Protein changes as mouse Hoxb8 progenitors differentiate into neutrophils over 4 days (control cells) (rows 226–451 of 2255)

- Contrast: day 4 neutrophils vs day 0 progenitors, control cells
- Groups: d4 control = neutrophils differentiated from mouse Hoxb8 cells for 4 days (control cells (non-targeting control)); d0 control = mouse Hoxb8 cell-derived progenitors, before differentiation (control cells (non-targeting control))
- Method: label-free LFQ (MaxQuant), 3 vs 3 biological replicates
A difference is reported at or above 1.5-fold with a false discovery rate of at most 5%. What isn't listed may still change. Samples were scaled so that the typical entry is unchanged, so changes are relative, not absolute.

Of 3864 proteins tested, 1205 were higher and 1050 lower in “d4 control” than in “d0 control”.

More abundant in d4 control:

| Gene name | Protein | Fold |
| --- | --- | --- |
| Ncf1 | Neutrophil cytosol factor 1 | 17x |
| Lcp2 | Lymphocyte cytosolic protein 2 | 16x |
| Pygl | Glycogen phosphorylase, liver form | 16x |
| Cdkn1b | Cyclin-dependent kinase inhibitor 1B | 16x |
| Tspo | Translocator protein | 16x |
| Lipe | Hormone-sensitive lipase | 16x |
| Lrrk2 | Leucine-rich repeat serine/threonine-protein kinase 2 | 16x |
| Prdx5 | Peroxiredoxin-5, mitochondrial | 15x |
| Flot1 | Flotillin-1 | 14x |
| Adpgk | ADP-dependent glucokinase | 14x |
| Hvcn1 | Voltage-gated hydrogen channel 1 | 13x |
| Dhrs7 | Dehydrogenase/reductase SDR family member 7 | 13x |
| Lta4h | Leukotriene A-4 hydrolase | 12x |
| Anxa2 | Annexin A2 | 12x |
| Ftl1 | Ferritin light chain 1 | 12x |
| Gpsm3 | G-protein-signaling modulator 3 | 12x |
| Pik3cb | Phosphatidylinositol 4,5-bisphosphate 3-kinase catalytic subunit beta isoform | 11x |
| Gas7 | Growth arrest-specific protein 7 | 11x |
| Slc25a24 | Mitochondrial adenyl nucleotide antiporter SLC25A24 | 11x |
| Serpinb1a | Leukocyte elastase inhibitor A | 11x |
| Agpat2 | 1-acyl-sn-glycerol-3-phosphate acyltransferase beta | 11x |
| Ncf4 | Neutrophil cytosol factor 4 | 11x |
| Pnpla7 | Patatin-like phospholipase domain-containing protein 7 | 10x |
| Msra | Mitochondrial peptide methionine sulfoxide reductase | 10x |
| Gbe1 | 1,4-alpha-glucan-branching enzyme | 10x |
| Trpv2 | Transient receptor potential cation channel subfamily V member 2 | 10x |
| Anxa11 | Annexin A11 | 10x |
| Naip2 | Baculoviral IAP repeat-containing protein 1b | 9.8x |
| Nlrx1 | NLR family member X1 | 9.6x |
| Myo1f | Unconventional myosin-If | 9.4x |
| Plscr1 | Phospholipid scramblase 1 | 9.3x |
| Cpne3 | Copine-3 | 9.2x |
| Rnf13 | E3 ubiquitin-protein ligase RNF13 | 9.2x |
| Sun2 | SUN domain-containing protein 2 | 8.9x |
| Lyn | Tyrosine-protein kinase Lyn | 8.8x |
| Golim4 | Golgi integral membrane protein 4 | 8.7x |
| Stom | Stomatin | 8.5x |
| Rab5b | Ras-related protein Rab-5B | 8.4x |
| Cnn2 | Calponin-2 | 8.4x |
| Il16 | Pro-interleukin-16 | 8.3x |
| Mpp1 | 55 kDa erythrocyte membrane protein | 8.1x |
| Esyt2 | Extended synaptotagmin-2 | 8.1x |
| Ada | Adenosine deaminase | 8.1x |
| Pnpla2 | Patatin-like phospholipase domain-containing protein 2 | 8.1x |
| Slc12a9 | Solute carrier family 12 member 9 | 8.1x |
| Actn1 | Alpha-actinin-1 | 8x |
| Sri | Sorcin | 8x |
| Mboat7 | Membrane-bound acylglycerophosphatidylinositol O-acyltransferase MBOAT7 | 8x |
| Ostf1 | Osteoclast-stimulating factor 1 | 8x |
| Synj1 | Synaptojanin-1 | 7.9x |
| Tpd52 | Tumor protein D52 | 7.9x |
| Ube2h | Ubiquitin-conjugating enzyme E2 H | 7.9x |
| Nadk | NAD kinase | 7.8x |
| Dhrs1 | Dehydrogenase/reductase SDR family member 1 | 7.8x |
| 1600014C10Rik | Protein C19orf12 homolog | 7.8x |
| Sirpa | Tyrosine-protein phosphatase non-receptor type substrate 1 | 7.7x |
| Lpgat1 | Acyl-CoA:lysophosphatidylglycerol acyltransferase 1 | 7.5x |
| Add3 | Adducin 3 | 7.4x |
| Slc12a6 | Solute carrier family 12 member 6 | 7.4x |
| Lamp2 | Lysosome-associated membrane glycoprotein 2 | 7.3x |
| Tcirg1 | V-type proton ATPase subunit a | 7.3x |
| Galc | Galactocerebrosidase | 7.3x |
| Arsb | Arylsulfatase B | 7.3x |
| Gpcpd1 | Glycerophosphocholine phosphodiesterase GPCPD1 | 7.3x |
| Plaur | Urokinase plasminogen activator surface receptor | 7.2x |
| Aldh3a2 | Aldehyde dehydrogenase family 3 member A2 | 7.2x |
| Fmnl1 | Formin-like protein 1 | 7.2x |
| Rab27a | Ras-related protein Rab-27A | 7.1x |
| Hck | Tyrosine-protein kinase HCK | 7.1x |
| Ncf2 | Neutrophil cytosol factor 2 | 7.1x |
| Cd82 | CD82 antigen | 7x |
| Vasp | Vasodilator-stimulated phosphoprotein | 7x |
| Hip1r | Huntingtin-interacting protein 1-related protein | 7x |
| Prkd2 | Serine/threonine-protein kinase D2 | 6.9x |
| Cotl1 | Coactosin-like protein | 6.9x |
| Sema4a | Semaphorin-4A | 6.8x |
| Galns | N-acetylgalactosamine-6-sulfatase | 6.8x |
| Acsl1 | Long-chain-fatty-acid--CoA ligase 1 | 6.7x |
| Ptprc | Receptor-type tyrosine-protein phosphatase C | 6.7x |
| Pfkfb4 | 6-phosphofructo-2-kinase/fructose-2,6-bisphosphatase 4 | 6.6x |
| Arhgdib | Rho GDP-dissociation inhibitor 2 | 6.6x |
| Rhob | Rho-related GTP-binding protein RhoB | 6.5x |
| Gclm | Glutamate--cysteine ligase regulatory subunit | 6.5x |
| Cyth4 | Cytohesin-4 | 6.5x |
| Zmpste24 | CAAX prenyl protease 1 homolog | 6.5x |
| Osbpl2 | Oxysterol-binding protein-related protein 2 | 6.4x |

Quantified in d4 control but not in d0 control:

| Gene | Name | Replicates detected |
| --- | --- | --- |
| Tbc1d8 | TBC1 domain family member 8 | 3/3 |
| Pira12 | Paired-Ig-like receptor A12 | 3/3 |
| Stard5 | StAR-related lipid transfer protein 5 | 3/3 |
| Ap1s2 | AP-1 complex subunit sigma-2 | 3/3 |
| Slfn1 | Schlafen family member 1 | 3/3 |
| Plekhf2 | Pleckstrin homology domain-containing family F member 2 | 3/3 |
| Sirpb1b | Tyrosine-protein phosphatase non-receptor type substrate 1 | 3/3 |
| Sell | L-selectin | 3/3 |
| Dnase1l1 | Deoxyribonuclease-1-like 1 | 3/3 |
| Atg9a | Autophagy-related protein 9A | 3/3 |
| Tst | Thiosulfate sulfurtransferase | 3/3 |
| Trem6l | CRKD-binding protein | 3/3 |
| Prom1 | Prominin-1 | 3/3 |
| Tmem154 | Transmembrane protein 154 | 3/3 |
| Tnfsf13 | Tumor necrosis factor ligand superfamily member 13 | 3/3 |
| Mcam | Cell surface glycoprotein MUC18 | 3/3 |
| Plekhg3 | Pleckstrin homology domain-containing family G member 3 | 3/3 |
| Nedd9 | Enhancer of filamentation 1 | 3/3 |
| Tcp11l2 | T-complex protein 11-like protein 2 | 3/3 |
| Fam234a | Protein FAM234A | 3/3 |
| Sntb2 | Beta-2-syntrophin | 3/3 |
| Plxna1 | Plexin-A1 | 3/3 |
| Lmtk2 | Serine/threonine-protein kinase LMTK2 | 3/3 |
| Dapk2 | Death-associated protein kinase 2 | 3/3 |
| Pgpep1 | Pyroglutamyl-peptidase 1 | 3/3 |
| Phospho1 | Phosphoethanolamine/phosphocholine phosphatase | 3/3 |
| Itprip | Inositol 1,4,5-trisphosphate receptor-interacting protein | 3/3 |
| Samd9l | Sterile alpha motif domain-containing protein 9-like | 3/3 |
| Rab28 | Ras-related protein Rab-28 | 3/3 |
| Rilpl2 | RILP-like protein 2 | 3/3 |
| Fam241a | Uncharacterized protein FAM241A | 3/3 |
| Sema4d | Semaphorin-4D | 3/3 |
| Insr | Insulin receptor | 3/3 |
| Cyp4f3 | Cytochrome P450 4F3 | 3/3 |
| Kdm6b | Lysine-specific demethylase 6B | 3/3 |
| Cep128 | Centrosomal protein of 128 kDa | 3/3 |
| Ly75 | Lymphocyte antigen 75 | 3/3 |
| Wdfy3 | WD repeat and FYVE domain-containing protein 3 | 3/3 |

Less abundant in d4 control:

| Gene | Name | Fold |
| --- | --- | --- |
| Bod1l | Biorientation of chromosomes in cell division protein 1-like 1 | 7.3x |
| Kif11 | Kinesin-like protein KIF11 | 7.2x |
| Aatf | Protein AATF | 7.1x |
| Ubr7 | Putative E3 ubiquitin-protein ligase UBR7 | 7x |
| Noc2l | Nucleolar complex protein 2 homolog | 6.8x |
| Wdr12 | Ribosome biogenesis protein WDR12 | 6.8x |
| Tpx2 | Targeting protein for Xklp2 | 6.6x |
| Pdcd11 | Protein RRP5 homolog | 6.6x |
| Tacc3 | Transforming acidic coiled-coil-containing protein 3 | 6.5x |
| Cst7 | Cystatin-F | 6.5x |
| Cux1 | Homeobox protein cut-like 1 | 6.4x |
| Wdr3 | WD repeat-containing protein 3 | 6.4x |
| Mphosph10 | U3 small nucleolar ribonucleoprotein protein MPP10 | 6.1x |
| Ubqln4 | Ubiquilin-4 | 6.1x |
| Ca2 | Carbonic anhydrase 2 | 6x |
| Usp10 | Ubiquitin carboxyl-terminal hydrolase 10 | 6x |
| Txndc9 | Thioredoxin domain-containing protein 9 | 5.9x |
| Pola1 | DNA polymerase alpha catalytic subunit | 5.8x |
| Clic4 | Chloride intracellular channel protein 4 | 5.8x |
| Pum3 | Pumilio homolog 3 | 5.8x |
| Zpr1 | Zinc finger protein ZPR1 | 5.6x |
| Dnttip2 | Deoxynucleotidyltransferase terminal-interacting protein 2 | 5.6x |
| Bola1 | BolA-like protein 1 | 5.5x |
| Utp11 | Probable U3 small nucleolar RNA-associated protein 11 | 5.5x |
| Gigyf2 | GRB10-interacting GYF protein 2 | 5.5x |
| Ndufs5 | NADH dehydrogenase [ubiquinone] iron-sulfur protein 5 | 5.5x |
| Rps12 | Small ribosomal subunit protein eS12 | 5.4x |
| Dut | Deoxyuridine 5'-triphosphate nucleotidohydrolase | 5.3x |
| Impdh2 | Inosine-5'-monophosphate dehydrogenase 2 | 5.2x |
| Calcrl | Calcitonin gene-related peptide type 1 receptor | 5.2x |
| Thumpd1 | THUMP domain-containing protein 1 | 5.2x |
| Gtf2i | General transcription factor II-I | 5.2x |
| Apobec3 | DNA dC->dU-editing enzyme APOBEC-3 | 5.1x |
| Mdn1 | Midasin | 5.1x |
| Ipo4 | Importin-4 | 5.1x |
| Prim1 | DNA primase small subunit | 5.1x |
| Icam2 | Intercellular adhesion molecule 2 | 5.1x |
| Larp1 | La-related protein 1 | 5.1x |
| Trmt2a | tRNA (uracil-5-)-methyltransferase homolog A | 5.1x |
| Elac2 | Zinc phosphodiesterase ELAC protein 2 | 5x |
| Ube2c | Ubiquitin-conjugating enzyme E2 C | 5x |
| Brd2 | Bromodomain-containing protein 2 | 5x |
| Mat2a | S-adenosylmethionine synthase isoform type-2 | 5x |
| Clns1a | Methylosome subunit pICln | 5x |
| Serbp1 | SERPINE1 mRNA-binding protein 1 | 4.9x |
| Bzw2 | eIF5-mimic protein 1 | 4.9x |
| Eif2b5 | Translation initiation factor eIF2B subunit epsilon | 4.9x |
| Mcmbp | Mini-chromosome maintenance complex-binding protein | 4.8x |
| Pcm1 | Pericentriolar material 1 protein | 4.8x |
| Ppp4r2 | Serine/threonine-protein phosphatase 4 regulatory subunit 2 | 4.8x |
| Parp1 | Poly [ADP-ribose] polymerase 1 | 4.8x |
| Tgfb1 | Transforming growth factor beta-1 proprotein | 4.7x |
| Niban2 | Protein Niban 2 | 4.7x |
| Eml4 | Echinoderm microtubule-associated protein-like 4 | 4.7x |
| Rnf2 | E3 ubiquitin-protein ligase RING2 | 4.7x |
| Rrp12 | RRP12-like protein | 4.6x |
| Carm1 | Histone-arginine methyltransferase CARM1 | 4.5x |
| Grsf1 | G-rich sequence factor 1 | 4.5x |
| Aamp | Angio-associated migratory cell protein | 4.5x |
| Acy1 | Aminoacylase-1 | 4.5x |
| Pin1 | Peptidyl-prolyl cis-trans isomerase NIMA-interacting 1 | 4.5x |
| Ktn1 | Kinectin | 4.5x |
| Hspbp1 | Hsp70-binding protein 1 | 4.5x |
| Rpl22l1 | Ribosomal protein eL22-like 1 | 4.4x |
| Txlna | Alpha-taxilin | 4.4x |
| Fads2 | Acyl-CoA 6-desaturase | 4.4x |
| Hells | Lymphocyte-specific helicase | 4.4x |
| Rrp1b | Ribosomal RNA processing protein 1 homolog B | 4.4x |
| Bop1 | Ribosome biogenesis protein BOP1 | 4.4x |
| Phf6 | PHD finger protein 6 | 4.4x |
| Dhx36 | ATP-dependent DNA/RNA helicase DHX36 | 4.3x |
| Pno1 | RNA-binding protein PNO1 | 4.3x |
| Prim2 | DNA primase large subunit | 4.2x |
| Hexim1 | Protein HEXIM1 | 4.2x |
| Foxp1 | Forkhead box protein P1 | 4.2x |
| Ddx18 | ATP-dependent RNA helicase DDX18 | 4.2x |
| Sfr1 | Swi5-dependent recombination DNA repair protein 1 homolog | 4.2x |
| Cstf3 | Cleavage stimulation factor subunit 3 | 4.2x |
| Tsnax | Translin-associated protein X | 4.1x |
| Dapp1 | Dual adapter for phosphotyrosine and 3-phosphotyrosine and 3-phosphoinositide | 4.1x |
| Rrp1 | Ribosomal RNA processing protein 1 homolog A | 4.1x |
| Pex19 | Peroxisomal biogenesis factor 19 | 4.1x |
| Naa25 | N-alpha-acetyltransferase 25, NatB auxiliary subunit | 4.1x |
| Txndc5 | Thioredoxin domain-containing protein 5 | 4.1x |
| Edf1 | Endothelial differentiation-related factor 1 | 4x |

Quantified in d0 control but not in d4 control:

| Gene | Description | Replicates detected |
| --- | --- | --- |
| Mettl13 | eEF1A lysine and N-terminal methyltransferase | 3/3 |
| Ivns1abp | Influenza virus NS1A-binding protein homolog | 3/3 |
| Ccnl1 | Cyclin-L1 | 3/3 |
| Mnat1 | CDK-activating kinase assembly factor MAT1 | 3/3 |
| Bud23 | 18S rRNA (guanine-N(7))-methyltransferase | 3/3 |
| Smyd5 | Protein-lysine N-trimethyltransferase SMYD5 | 3/3 |
| Mak16 | Protein MAK16 homolog | 3/3 |
| Bcl7a | B-cell CLL/lymphoma 7 protein family member A | 3/3 |
| Riox1 | Ribosomal oxygenase 1 | 3/3 |
| Mrpl33 | Large ribosomal subunit protein bL33m | 3/3 |
| Nmd3 | 60S ribosomal export protein NMD3 | 3/3 |
| Morc2a | ATPase MORC2A | 3/3 |
| Ube2s | Ubiquitin-conjugating enzyme E2 S | 3/3 |
| Mrpl57 | Large ribosomal subunit protein mL63 | 3/3 |
| Bcat1 | Branched-chain-amino-acid aminotransferase, cytosolic | 3/3 |
| Cdc26 | Anaphase-promoting complex subunit CDC26 | 3/3 |
| Dcaf1 | DDB1- and CUL4-associated factor 1 | 3/3 |